## Aedes aegypti Malic enzyme (5568365)

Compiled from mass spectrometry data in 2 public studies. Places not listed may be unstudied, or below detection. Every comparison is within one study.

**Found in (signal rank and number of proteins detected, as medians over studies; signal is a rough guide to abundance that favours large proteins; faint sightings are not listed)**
testis (Aedes aegypti with Wolbachia pipientis)	#190 of 2400 (1 study)
adult female	#160 of 450 (1 study)

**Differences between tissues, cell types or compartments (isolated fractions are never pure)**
Aedes aegypti; early embryo vs testis: 33-fold lower (n=3)